# Human serum proteins photo-crosslinked to EndoTAG-1 liposomes, with versus without UV

EndoTAG-1 is a cationic liposome formulation of paclitaxel. The liposomes were incubated in undiluted human serum, and a photoreactive lipid probe in the membrane was activated by UV to covalently capture proteins in direct contact with the surface before enrichment. The no-UV samples serve as the background of proteins that co-purify without crosslinking.

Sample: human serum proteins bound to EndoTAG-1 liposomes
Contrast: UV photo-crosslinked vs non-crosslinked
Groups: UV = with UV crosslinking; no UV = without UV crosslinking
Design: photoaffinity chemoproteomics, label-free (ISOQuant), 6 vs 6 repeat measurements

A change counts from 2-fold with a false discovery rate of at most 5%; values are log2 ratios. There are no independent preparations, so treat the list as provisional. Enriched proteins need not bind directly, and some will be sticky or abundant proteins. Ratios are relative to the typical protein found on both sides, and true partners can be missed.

Of 65 proteins compared, 17 were enriched.

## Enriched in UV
F2, Prothrombin | +3.8
APOC3, Apolipoprotein C-III | +3.7
CLU, Clusterin | +3.5
HABP2, Factor VII-activating protease | +3.4
APOA4, Apolipoprotein A-IV | +3.3
KNG1, Kininogen-1 | +2.9
VTN, Vitronectin | +2.8
SERPINC1, Antithrombin-III | +2.2
APOE, Apolipoprotein E | +2.2
C1R, Complement C1r subcomponent | +1.7
ITIH3, Inter-alpha-trypsin inhibitor heavy chain H3 | +1.7
APOA1, Apolipoprotein A-I | +1.5
F10, Coagulation factor X | +1.4
C4BPA, C4b-binding protein alpha chain | +1.4
ITIH2, Inter-alpha-trypsin inhibitor heavy chain H2 | +1.2
AMBP, Protein AMBP | +1.2
PON1, Serum paraoxonase/arylesterase 1 | +1.2

Many of the crosslinked proteins belong to the coagulation and contact systems, including prothrombin, coagulation factor X, antithrombin-III, kininogen-1 and factor VII-activating protease. Apolipoproteins, clusterin, vitronectin and inter-alpha-trypsin inhibitor heavy chains are also higher, along with complement proteins such as C1r and C4b-binding protein. The six replicates per condition are technical repeats, not independent sera.